**rpl10a, Large ribosomal subunit protein uL1 in Xenopus laevis [Q7ZYS8]**

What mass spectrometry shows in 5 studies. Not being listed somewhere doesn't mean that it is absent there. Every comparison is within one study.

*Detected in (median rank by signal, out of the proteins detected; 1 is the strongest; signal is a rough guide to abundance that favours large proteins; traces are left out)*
- oocytes	#120 of 5100 (1 study)
- animal cap blastomeres	#130 of 740 (1 study)

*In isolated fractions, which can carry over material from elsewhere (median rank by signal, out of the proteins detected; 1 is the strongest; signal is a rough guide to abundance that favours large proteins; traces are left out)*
- egg extract, chromatin	#160 of 780 (2 studies, 77 to 240)
- egg extract, sucrose gradient fraction	#360 of 2000 (1 study)